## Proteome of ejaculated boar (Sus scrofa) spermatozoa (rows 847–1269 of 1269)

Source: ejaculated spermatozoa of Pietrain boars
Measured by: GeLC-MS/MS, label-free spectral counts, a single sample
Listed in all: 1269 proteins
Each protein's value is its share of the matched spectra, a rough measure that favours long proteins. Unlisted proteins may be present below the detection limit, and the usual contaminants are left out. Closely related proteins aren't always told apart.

Rank	Gene or accession	Protein	Share (ppm)
847	A0A4X1UJV8	Haloacid dehalogenase-like hydrolase domain-containing protein 2	110
848	NME1	Nucleoside diphosphate kinase	110
849	A0A8D0J3S8	submitted name: Deoxyguanosine kinase	110
850	RABAC1	PRA1 family protein	110
851	A0A8D2C8D7	Aminopeptidase	110
852	PCMT1	Protein-L-isoaspartate O-methyltransferase	110
853	A0A8D0LJT5	J domain-containing protein	110
854	AP1G1	AP-1 complex subunit gamma	110
855	FABP3	Fatty acid-binding protein, heart	110
856	NDC1	Nucleoporin NDC1	110
857	PSMD8	26S proteasome non-ATPase regulatory subunit 8	110
858	A0A286ZM55	Uncharacterized protein	110
859	LETMD1	Letm1 RBD domain-containing protein	110
860	AAAS	submitted name: Aladin WD repeat nucleoporin	100
861	A0A480UUL9	Ezrin	100
862	ANXA5	Annexin	100
863	ZDHHC11	Palmitoyltransferase	100
864	MAP1B	submitted name: Microtubule associated protein 1B	100
865	PSMB7	Proteasome subunit beta type-7	100
866	A0A8D0MTP7	WD repeat domain 1	100
867	ARG2	Arginase	100
868	A0A8D1SMR2	IQ motif containing H	100
869	A0A4X1VZS5	Frataxin, mitochondrial	100
870	MYCBP	submitted name: MYC binding protein	100
871	SRR	L-serine ammonia-lyase	100
872	GSR	Glutathione reductase	100
873	C3H2orf81	Chromosome 3 C2orf81 homolog	100
874	SORT1	submitted name: Sortilin 1	100
875	A0A4X1TZ83	Nucleoporin 58	100
876	ART3	NAD(P)(+)--arginine ADP-ribosyltransferase	100
877	LYZL6	submitted name: Lysozyme like 6	100
878	SPAG9	submitted name: Sperm associated antigen 9	100
879	CDC37	Hsp90 co-chaperone Cdc37	100
880	A0A8D1NYW4	Proteolipid protein 2	100
881	A0A480ZEB3	Ubiquitin thioesterase OTU	100
882	A0A4X1U3M7	DUF4550 domain-containing protein	100
883	NUDT18	submitted name: Nudix hydrolase 18	100
884	AIFM1	submitted name: Apoptosis inducing factor mitochondria associated 1	100
885	PRSS8	submitted name: Serine protease 8	100
886	A0A8D0ID63	VWFC domain-containing protein	94
887	PGLS	6-phosphogluconolactonase	94
888	A0A8D0J4Y8	UPAR/Ly6 domain-containing protein	94
889	AASS	submitted name: Aminoadipate-semialdehyde synthase	94
890	A0A8D0SQ01	PPIase cyclophilin-type domain-containing protein	94
891	A0A8D0RYE3	SH3 domain-containing protein	94
892	A0A8D0I1V2	SAM domain-containing protein	94
893	A0A4X1SYE1	Armadillo repeat-containing domain-containing protein	94
894	PSMD7	submitted name: Proteasome 26S subunit, non-ATPase 7	94
895	PITPNB	Phosphatidylinositol transfer protein beta isoform	94
896	A0A8D0SBD3	Reticulon	94
897	CRK	14-3-3 protein epsilon	94
898	LOC102167522	submitted name: SLC35A4 upstream open reading frame protein	94
899	A0A8D1F049	Transmembrane emp24 domain-containing protein 10	94
900	DBI	Acyl-CoA-binding protein	94
901	A0A8D0REA1	E3 ubiquitin-protein ligase HACE1	94
902	NDUFV3	submitted name: NADH:ubiquinone oxidoreductase subunit V3	94
903	SLC25A32	submitted name: Solute carrier family 25 member 32	94
904	ANKAR	Ankyrin and armadillo repeat containing	94
905	SLC25A22	Solute carrier family 25 member 22	94
906	TUBA1A	Tubulin alpha-1A chain	94
907	TFAM	Transcription factor A, mitochondrial	94
908	PGAM1	Phosphoglycerate mutase	94
909	A0A8D0IRP6	Diacylglycerol kinase	94
910	OCIAD1	OCIA domain-containing protein 1	94
911	A0A4X1VWW7	Disintegrin and metalloproteinase domain-containing protein 32	94
912	LTA4H	Leukotriene A(4) hydrolase	94
913	DNAJA3	submitted name: DnaJ heat shock protein family (Hsp40) member A3	94
914	A0A8D1GJ78	enoyl-CoA hydratase	94
915	MPI	Mannose-6-phosphate isomerase	86
916	A0A480K1F4	Glutamate--cysteine ligase	86
917	A0A480HZC8	Tubulin-specific chaperone D	86
918	A0A480LXH8	Nuclear pore complex protein Nup98-Nup96	86
919	A0A480LZQ0	submitted name: Proteasome activator complex subunit 4	86
920	A0A4X1SMQ3	DUF4201 domain-containing protein	86
921	PYGB	Alpha-1,4 glucan phosphorylase	86
922	A0A8D1SAL8	Dynein regulatory complex protein 9	86
923	NUDT2	Bis(5'-nucleosyl)-tetraphosphatase [asymmetrical]	86
924	FUT8	Alpha-(1,6)-fucosyltransferase	86
925	DDT	D-dopachrome decarboxylase	86
926	MPDU1	Mannose-P-dolichol utilization defect 1 protein	86
927	RAC1	submitted name: Rac family small GTPase 1	86
928	TEX52	submitted name: Testis expressed 52	86
929	A0A4X1SD83	Lipocalin/cytosolic fatty-acid binding domain-containing protein	86
930	NDUFAF5	Arginine-hydroxylase NDUFAF5, mitochondrial	86
931	A0A8D0HTF5	aldehyde dehydrogenase (NAD(+))	86
932	LOC100738909	peptidylprolyl isomerase	86
933	YWHAB	14-3-3 protein beta/alpha	86
934	A0A8D1SJZ8	Dihydropteridine reductase	86
935	PDCD6	EF-hand domain-containing protein	86
936	A0A8D0V9D6	5-oxoprolinase, ATP-hydrolysing	86
937	A0A8D0LUZ0	Calpain 11	86
938	EFCAB2	submitted name: EF-hand calcium binding domain 2	86
939	A0A480X031	Mitochondrial import inner membrane translocase subunit TIM14	86
940	A0A8D0K3X9	ADP/ATP translocase	78
941	A0A8D0T0P5	Galectin-3-binding protein	78
942	YWHAG	14-3-3 protein gamma	78
943	PSMA7	Proteasome subunit alpha type	78
944	GANAB	submitted name: Neutral alpha-glucosidase AB	78
945	A0A8D0HRY4	Heat shock protein 105 kDa	78
946	GLMN	submitted name: Glomulin, FKBP associated protein	78
947	PPP4R1	submitted name: Protein phosphatase 4 regulatory subunit 1	78
948	A0A4X1U2A9	Receptor expression-enhancing protein	78
949	A0A8D0TXF6	DNA damage-binding protein 1	78
950	FABP5	Fatty acid-binding protein 5	78
951	LTBP2	NPC intracellular cholesterol transporter 2	78
952	A0A480QI63	Uromodulin	78
953	F1SL35	Glutathione S-transferase	78
954	NIPSNAP2	submitted name: Nipsnap homolog 2	78
955	PTRH2	peptidyl-tRNA hydrolase	78
956	GSTP1	Glutathione S-transferase P	78
957	RHOA	Transforming protein RhoA	78
958	A0A8D1UUD9	Deleted in lung and esophageal cancer protein 1	78
959	BRI3BP	submitted name: BRI3 binding protein	78
960	LRRC57	submitted name: Leucine rich repeat containing 57	78
961	A0A8D0XKH5	Transmembrane protein 177	78
962	A0A8D0X579	Radial spoke head 10 homolog B	78
963	A0A4X1SU32	Mitochondrial import inner membrane translocase subunit TIM50	78
964	ARL2	ADP-ribosylation factor-like protein 2	78
965	ARHGDIA	Rho GDP-dissociation inhibitor 1	78
966	PDK3	Protein-serine/threonine kinase	78
967	LOC100620512	submitted name: IQ domain-containing protein F5	78
968	TEX48	submitted name: Testis expressed 48	78
969	A0A4X1T3H8	Oxidoreductase HTATIP2	78
970	COX6B	Cytochrome c oxidase subunit 6B1	78
971	LOC100523736	submitted name: Protein pitchfork-like	78
972	A0A8D1BCP2	t-SNARE coiled-coil homology domain-containing protein	78
973	PPP3CA	Serine/threonine-protein phosphatase	78
974	A0A4X1VIZ2	Cilia and flagella associated protein 47	78
975	A0A8D0PEU5	5',3'-nucleotidase, mitochondrial	78
976	JUP	Junction plakoglobin	78
977	ARL9	submitted name: ADP ribosylation factor like GTPase 9	78
978	GALC	Galactocerebrosidase	78
979	A0A4X1SGP5	Cilia and flagella associated protein 221	78
980	A0A480SKP2	Cytosolic non-specific dipeptidase	78
981	FDPS	Farnesyl pyrophosphate synthase	78
982	CFAP96	Cilia-and flagella-associated protein 96	78
983	A0A8D1KRV3	NADH dehydrogenase [ubiquinone] 1 alpha subcomplex subunit 6	70
984	CSPP1	Centrosome and spindle pole-associated protein 1	70
985	A0A8D1C3Q0	X-ray radiation resistance associated 1	70
986	FAM221B	submitted name: Family with sequence similarity 221 member B	70
987	SPATA17	Spermatogenesis associated 17	70
988	ATAT1	Alpha-tubulin N-acetyltransferase 1	70
989	A0A4X1VS75	Signal peptidase complex subunit 3	70
990	A0A4X1TSE1	CHCH domain-containing protein	70
991	A0A480J7T3	submitted name: Bridging integrator 2	70
992	A0A8D1NPE8	FAM194 C-terminal domain-containing protein	70
993	ATP6V1H	submitted name: ATPase H+ transporting V1 subunit H	70
994	PYCR3	Pyrroline-5-carboxylate reductase	70
995	A0A8D0NG19	GTP-binding nuclear protein Ran	70
996	A0A8D0N3F4	Glutamate dehydrogenase 1, mitochondrial	70
997	CLSTN1	submitted name: Calsyntenin 1	70
998	CFAP119	submitted name: Coiled-coil domain containing 189	70
999	GSK3A	[tau protein] kinase	70
1000	TTLL3	submitted name: Tubulin tyrosine ligase like 3	70
1001	A0A480LLN3	submitted name: Acyl-CoA dehydrogenase family member 10 isoform b	70
1002	GSTT4	glutathione transferase	70
1003	A0A8D0WNX0	Peptidyl-glycine alpha-amidating monooxygenase	70
1004	OXCT1	Succinyl-CoA:3-ketoacid-coenzyme A transferase	70
1005	HIGD1A	submitted name: HIG1 domain family member 1A, mitochondrial isoform a	70
1006	A0A8D1JFD8	Serine/threonine-protein phosphatase	70
1007	ADRM1	submitted name: ADRM1 26S proteasome ubiquitin receptor	70
1008	A0A8D1J8V7	Leucine rich repeat containing 43	70
1009	A0A4X1VTF8	Thimet oligopeptidase	70
1010	A0A8D0LRK3	submitted name: Protein NipSnap homolog 3A	70
1011	ATP6V1D	V-type proton ATPase subunit D	63
1012	A0A480K8W2	submitted name: Metaxin-2 isoform 1	63
1013	A0A481CVE5	isopentenyl-diphosphate Delta-isomerase	63
1014	LRP2BP	LRP2-binding protein	63
1015	ISOC1	Isochorismatase domain-containing protein 1	63
1016	DHRS7B	Dehydrogenase/reductase SDR family member 7B	63
1017	DCDC2C	submitted name: Doublecortin domain containing 2C	63
1018	NADH1	NADH-ubiquinone oxidoreductase chain 1	63
1019	A0A8D1WW27	Acyl carrier protein	63
1020	MTRES1	Mitochondrial transcription rescue factor 1	63
1021	A0A8D0UDM5	ribose-phosphate diphosphokinase	63
1022	BLVRB	submitted name: Biliverdin reductase B	63
1023	SDCBP	submitted name: Syndecan binding protein	63
1024	A0A8D1M3L4	Tr-type G domain-containing protein	63
1025	RAB7A	Ras-related protein Rab-7a	63
1026	A0A8D0Q3F1	Albumin	63
1027	A0A4X1UAP2	Elongation factor Tu	63
1028	ABHD16B	submitted name: Abhydrolase domain containing 16B	63
1029	A0A8D0JUZ6	Arrestin C-terminal-like domain-containing protein	63
1030	A0A8D0NEI1	Trafficking protein particle complex 8	63
1031	TMPRSS2	Transmembrane serine protease 2	63
1032	WWP2	E3 ubiquitin-protein ligase	63
1033	HSCB	submitted name: HscB mitochondrial iron-sulfur cluster cochaperone	63
1034	A0A481BZJ4	submitted name: Peroxisomal N(1)-acetyl-spermine/spermidine oxidase isoform 1	63
1035	A0A4X1TV72	Theg spermatid protein like	63
1036	A0A8D0KMD3	Ubiquitin-like modifier-activating enzyme 5	63
1037	A0A8D0MIJ0	Methylosome protein WDR77	63
1038	PSMD9	26S proteasome non-ATPase regulatory subunit 9	55
1039	A0A8D1NJS1	Fumarylacetoacetase	55
1040	TEX47	submitted name: Testis expressed 47	55
1041	PLS3	Plastin-3	55
1042	KIF5B	Kinesin-like protein	55
1043	CPE	Carboxypeptidase E	55
1044	BPHL	AB hydrolase-1 domain-containing protein	55
1045	A0A480M2Y7	72 kDa type IV collagenase	55
1046	TALDO1	Transaldolase	55
1047	LOC100157017	submitted name: Glyoxylate reductase/hydroxypyruvate reductase	55
1048	HPRT1	Hypoxanthine phosphoribosyltransferase	55
1049	PPP6C	Serine/threonine-protein phosphatase	55
1050	GK	glycerol kinase	55
1051	DNAJB6	submitted name: DnaJ heat shock protein family (Hsp40) member B6	55
1052	IZUMO3	submitted name: IZUMO family member 3	55
1053	TUBB4A	Tubulin beta chain	55
1054	PRSS50	submitted name: Serine protease 50	55
1055	PFDN2	submitted name: Prefoldin subunit 2	55
1056	A0A8D1NYV9	DPY30 domain containing 1	55
1057	TMEM134	submitted name: Transmembrane protein 134	55
1058	GAS6	Growth arrest specific 6	55
1059	A0A8D1WMN8	Synaptogyrin	55
1060	PUS7	EF-hand domain-containing protein	55
1061	CBR4	3-ketoacyl-[acyl-carrier-protein] reductase beta subunit	55
1062	SCO1	Protein SCO1 homolog, mitochondrial	55
1063	A0A8D0MIY8	Cystathionine gamma-lyase	55
1064	A0A8D0JKZ5	Ubiquitin conjugation factor E4	55
1065	A0A8D0JE70	Adrenal ferredoxin	55
1066	A0A8D1YPH8	Direct IAP-binding protein with low pI	55
1067	A0A8D0TX02	Domain of unknown function with conserved HDNR motif domain-containing protein	55
1068	NDUFB2	NADH dehydrogenase [ubiquinone] 1 beta subcomplex subunit 2, mitochondrial	55
1069	A0A8D0YXB5	Cyclic nucleotide-binding domain-containing protein	55
1070	A0A8D1NBP4	Cofilin-1	55
1071	A0A8D0IGR7	Peptidase S1 domain-containing protein	55
1072	A0A8D0JSV7	Ferritin	55
1073	A0A480MAC3	submitted name: Poly(ADP-ribose) glycohydrolase ARH3	55
1074	A0A8D0UHK0	Coiled-coil domain-containing protein 90B, mitochondrial	55
1075	A0A4X1VYT5	Ferritin	55
1076	TMEM225	submitted name: Transmembrane protein 225	55
1077	PRPSAP1	submitted name: Phosphoribosyl pyrophosphate synthetase associated protein 1	55
1078	A0A4X1U3I8	Mitochondrial import inner membrane translocase subunit TIM22	55
1079	DYNLT2B	choline-phosphate cytidylyltransferase	55
1080	A0A4X1TU32	Uncharacterized protein	55
1081	HTRA2	submitted name: HTRA2 serine protease	55
1082	A0A8W4F806	Coiled-coil domain-containing protein 7	47
1083	A0A8D1D1L5	WAP domain-containing protein	47
1084	LANCL1	Glutathione S-transferase LANCL1	47
1085	SPATA18	Mitochondria-eating protein	47
1086	ACTN4	Alpha-actinin-4	47
1087	ROMO1	Reactive oxygen species modulator 1	47
1088	FAM210A	Protein FAM210A	47
1089	ANO5	Anoctamin	47
1090	A0A8D0JBQ6	Profilin	47
1091	GOT1L1	submitted name: Glutamic-oxaloacetic transaminase 1 like 1	47
1092	DECR1	2,4-dienoyl-CoA reductase 1	47
1093	A0A480ECQ6	protein phosphatase methylesterase-1	47
1094	NPG4	submitted name: Protegrin-4	47
1095	A0A8D1LWQ8	Tubulin beta-3 chain	47
1096	A0A8D0JPH7	long-chain-fatty-acid--CoA ligase	47
1097	A0A4X1T9P6	Peptidase S1 domain-containing protein	47
1098	A0A8D0LUW2	Cilia- and flagella-associated protein 299	47
1099	A0A4X1TJN1	Serine/threonine-protein phosphatase 2A 56 kDa regulatory subunit	47
1100	TOMM22	Mitochondrial import receptor subunit TOM22 homolog	47
1101	A0A8W4FK25	Lipocalin/cytosolic fatty-acid binding domain-containing protein	47
1102	FER	Tyrosine-protein kinase	47
1103	ABHD11	Protein ABHD11	47
1104	A0A8D0NFJ4	Isovaleryl-CoA dehydrogenase, mitochondrial	47
1105	A0A8D0HRH9	Glutathione synthetase	47
1106	TIMM44	submitted name: Translocase of inner mitochondrial membrane 44	47
1107	A0A4X1UPE2	J domain-containing protein	47
1108	A0A4X1U782	submitted name: Uncharacterized protein	47
1109	A0A4X1TTY6	Tumor necrosis factor alpha-induced protein 2	47
1110	ENO4	Enolase 4	47
1111	NUP54	submitted name: Nucleoporin 54	47
1112	USP4	Ubiquitin carboxyl-terminal hydrolase 4	47
1113	A0A8D2A680	AAA+ ATPase domain-containing protein	47
1114	A0A8D1I064	RING-type E3 ubiquitin transferase	47
1115	SPG7	submitted name: SPG7 matrix AAA peptidase subunit, paraplegin	47
1116	DHODH	Dihydroorotate dehydrogenase (quinone), mitochondrial	47
1117	GNPAT	Dihydroxyacetone phosphate acyltransferase	47
1118	PPIF	Peptidyl-prolyl cis-trans isomerase	47
1119	A0A480ILX3	Alpha-amylase	47
1120	A0A4X1VCB3	Calponin-homology (CH) domain-containing protein	39
1121	CAPNS1	submitted name: Calpain small subunit 1	39
1122	DNAJC13	submitted name: DnaJ heat shock protein family (Hsp40) member C13	39
1123	GSN	Gelsolin	39
1124	UQCC2	Mitochondrial nucleoid factor 1	39
1125	MMUT	Methylmalonyl-CoA mutase, mitochondrial	39
1126	UBA6	submitted name: Ubiquitin like modifier activating enzyme 6	39
1127	MSMB	Beta-microseminoprotein	39
1128	A0A480JM48	SURF1-like protein	39
1129	A0A480TZL3	Mitoferrin-1	39
1130	GLRX5	submitted name: Glutaredoxin 5	39
1131	COPS4	COP9 signalosome complex subunit 4	39
1132	GGT1	Glutathione hydrolase	39
1133	PSMD4	26S proteasome non-ATPase regulatory subunit 4	39
1134	MDM1	Nuclear protein MDM1	39
1135	A0A8D0LUC1	Cation/H+ exchanger domain-containing protein	39
1136	A0A4X1V9W5	4930578I06Rik protein	39
1137	A0A8D0NMV1	ABC transporter domain-containing protein	39
1138	ELOC	Elongin-C	39
1139	A0A8D0PGM5	Phosphatidylethanolamine N-methyltransferase	39
1140	SYNJ2BP	submitted name: Synaptojanin 2 binding protein	39
1141	SKP1	S-phase kinase-associated protein 1	39
1142	A0A8D0WBN2	Ig-like domain-containing protein	39
1143	A0A8D0XMN2	IQ motif containing N	39
1144	VBP1	Prefoldin subunit 3	39
1145	GOLGA7B	Golgin subfamily A member 7/ERF4 domain-containing protein	39
1146	A0A8D1LN77	EF-hand domain-containing protein	39
1147	PPA2	inorganic diphosphatase	39
1148	A2IBS6	GTP-binding protein SAR1b	39
1149	SPCS2	Signal peptidase complex subunit 2	39
1150	A0A8D0M8G2	Ras-related protein Rab-4	39
1151	LOC100525409	submitted name: Disintegrin and metalloproteinase domain-containing protein 20-like	39
1152	MCUR1	Mitochondrial calcium uniporter regulator 1	39
1153	SLC9B1	submitted name: Solute carrier family 9 member B1	39
1154	C14H10orf120	Chromosome 14 C10orf120 homolog	39
1155	A0A8D0VQF7	Serpin domain-containing protein	39
1156	A0A8D0WFT9	Protein SGT1 homolog	39
1157	RFK	riboflavin kinase	39
1158	LYRM7	Complex III assembly factor LYRM7	39
1159	ACYP1	Acylphosphatase	39
1160	CARS2	cysteine--tRNA ligase	39
1161	A0A8D1NXN7	Purine rich element binding protein A	39
1162	C5orf52	submitted name: Chromosome 14 C5orf52 homolog	39
1163	A0A480EUM4	submitted name: Desmoplakin isoform I	39
1164	TMEM38B	submitted name: Transmembrane protein 38B	39
1165	A0A481AL49	Mitochondrial 2-oxodicarboxylate carrier	39
1166	PSMD12	submitted name: Proteasome 26S subunit, non-ATPase 12	39
1167	COQ6	Ubiquinone biosynthesis monooxygenase COQ6, mitochondrial	39
1168	UBE3A	Ubiquitin-protein ligase E3A	39
1169	A0A8D0LLX5	Unconventional myosin-VI	39
1170	MORN3	MORN repeat-containing protein 3	39
1171	A0A8D0HWN0	3-oxoacyl-[acyl-carrier-protein] synthase, mitochondrial	39
1172	A0A8D0LHX8	Tetratricopeptide repeat protein 29	31
1173	A0A8D0LK16	Nucleoporin NSP1-like C-terminal domain-containing protein	31
1174	A0A8D0LY18	Protein XRP2	31
1175	A0A4X1VNA1	submitted name: 26S proteasome non-ATPase regulatory subunit 14	31
1176	A0A8D0JIX1	Cytochrome c oxidase subunit 7A1, mitochondrial	31
1177	ACSL3	long-chain-fatty-acid--CoA ligase	31
1178	A0A8D0IEH7	Archaemetzincin-2	31
1179	IQCF6	submitted name: IQ motif containing F6	31
1180	A0A8D0PZ52	GrpE protein homolog	31
1181	GLIPR2	submitted name: GLI pathosis related 2	31
1182	CUL5	Cullin-5	31
1183	FAF1	submitted name: Fas associated factor 1	31
1184	AK3	GTP:AMP phosphotransferase AK3, mitochondrial	31
1185	MAT2A	S-adenosylmethionine synthase	31
1186	A0A8D0N1J0	Very-long-chain 3-oxoacyl-CoA reductase	31
1187	A0A8D1HMV6	Metallo-beta-lactamase domain-containing protein	31
1188	A0A8D0SAS9	Phosphoglucomutase-2	31
1189	ISCU	submitted name: Iron-sulfur cluster assembly enzyme	31
1190	RPL23	submitted name: 60S ribosomal protein L23	31
1191	DHDH	Trans-1,2-dihydrobenzene-1,2-diol dehydrogenase	31
1192	A0A8D1FMI4	40S ribosomal protein S25	31
1193	BANF2	BANF family member 2	31
1194	KIAA0319L	submitted name: KIAA0319 like	31
1195	NME7	Nucleoside diphosphate kinase 7	31
1196	HMGCL	hydroxymethylglutaryl-CoA lyase	31
1197	RANGRF	submitted name: RAN guanine nucleotide release factor	31
1198	A0A8D1XL17	Enoyl-CoA hydratase 1	31
1199	FAM3C	Protein FAM3C	31
1200	RANBP9	Ran-binding protein 9	31
1201	A0A8D1NT76	Neurolysin, mitochondrial	31
1202	A0A8D1L2T6	Protein disulfide-isomerase	31
1203	C10orf53	submitted name: Chromosome 14 C10orf53 homolog	31
1204	A0A8D0Q1J1	Ubiquitin carboxyl-terminal hydrolase	31
1205	A0A4X1UTY3	submitted name: Patatin like phospholipase domain containing 8	31
1206	A0A8D0QN51	MSP domain-containing protein	31
1207	TOLLIP	submitted name: Toll interacting protein	31
1208	A0A8D0M914	Dynactin subunit 4	31
1209	A0A480E542	submitted name: WD repeat-containing protein 93 isoform 1	31
1210	A0A480Y470	Armadillo repeat-containing protein 8	31
1211	ME3	Malic enzyme	31
1212	CLIC1	Chloride intracellular channel protein	31
1213	A0A4X1WAZ6	Lymphocyte expansion molecule	31
1214	A0A8D0K086	Dynactin subunit 2	31
1215	A0A8D0SR11	Coiled-coil domain containing 81	31
1216	TUBA8	Tubulin alpha chain	31
1217	A0A8D0Z4Y6	ACOT2 thioesterase	31
1218	A0A4X1URT6	Glutathione S-transferase	31
1219	CMTM2	MARVEL domain-containing protein	31
1220	RAB10	Ras-related protein Rab-10	31
1221	PPM1B	protein-serine/threonine phosphatase	31
1222	A0A480PL99	submitted name: Coiled-coil domain-containing protein 15	31
1223	A0A4X1TY30	Golgi associated RAB2 interactor protein-like Rab2B-binding domain-containing protein	31
1224	A0A4X1T3F5	Microtubule associated protein 1 light chain 3 alpha	31
1225	A0A4X1T1B5	Trichoplein keratin filament-binding protein	31
1226	A0A4X1SWE8	Tr-type G domain-containing protein	31
1227	A0A480VQ00	submitted name: Tubulin--tyrosine ligase-like protein 12	31
1228	HYOU1	Hypoxia up-regulated protein 1	31
1229	A0A480V4R2	Integral membrane protein 2	31
1230	PDE6D	Retinal rod rhodopsin-sensitive cGMP 3',5'-cyclic phosphodiesterase subunit delta	31
1231	A0A480IDH9	submitted name: Malonyl-CoA decarboxylase, mitochondrial	31
1232	ATP6V1C1	V-type proton ATPase subunit C	31
1233	SERPINA1	submitted name: Alpha-1-antitrypsin	31
1234	NRDC	submitted name: Nardilysin convertase	31
1235	A0A8D0LJ74	Alpha-N-acetylglucosaminidase	23
1236	A0A8D0JT30	Enoyl-CoA hydratase domain-containing protein 3, mitochondrial	23
1237	MMP7	Peptidase metallopeptidase domain-containing protein	23
1238	A0A8D0M0Z0	Family with sequence similarity 166 member A	23
1239	A0A8D0MEC6	Nucleotide exchange factor Fes1 domain-containing protein	23
1240	A0A8D0PGH8	Maestro heat like repeat family member 7	23
1241	FAM118B	Protein FAM118B	23
1242	NT5C	5'(3')-deoxyribonucleotidase, cytosolic type	23
1243	MIX23	Protein MIX23	23
1244	OXNAD1	FAD-binding FR-type domain-containing protein	23
1245	A0A8D1M4A9	Propionyl-CoA carboxylase beta chain, mitochondrial	23
1246	AP1M1	MHD domain-containing protein	23
1247	A0A8D1RIZ6	Selenoprotein O	23
1248	A0A8D1RUJ5	Complex 1 LYR protein domain-containing protein	23
1249	A0A8D0HXA5	Procollagen-lysine,2-oxoglutarate 5-dioxygenase 1	23
1250	A0A8D1XL99	Ras-related protein Rab-18	23
1251	A0A8D0J1A6	UBC core domain-containing protein	23
1252	ATP1A1	Sodium/potassium-transporting ATPase subunit alpha	23
1253	IPO5	submitted name: Importin 5	23
1254	B9D1	B9 domain-containing protein 1	23
1255	MROH2A	submitted name: Maestro heat like repeat family member 2A	23
1256	CFAP100	submitted name: Cilia and flagella associated protein 100	23
1257	RALB	Ras-related protein Ral-B	23
1258	C1QBP	Complement component 1 Q subcomponent-binding protein, mitochondrial	23
1259	TRAPPC4	Trafficking protein particle complex subunit 4	23
1260	AXDND1	submitted name: Axonemal dynein light chain domain containing 1	23
1261	AKAP4	submitted name: A-kinase anchoring protein 4	23
1262	GFUS	GDP-L-fucose synthase	23
1263	OXR1	Oxidation resistance protein 1	23
1264	A0A4X1TKP3	HEAT repeat containing 4	23
1265	ACOT13	submitted name: Acyl-CoA thioesterase 13	23
1266	MON2	Protein MON2 homolog	23
1267	CMPK1	UMP-CMP kinase	23
1268	A0A4X1WBA2	submitted name: Uncharacterized protein	23
1269	CFD	Complement factor D	23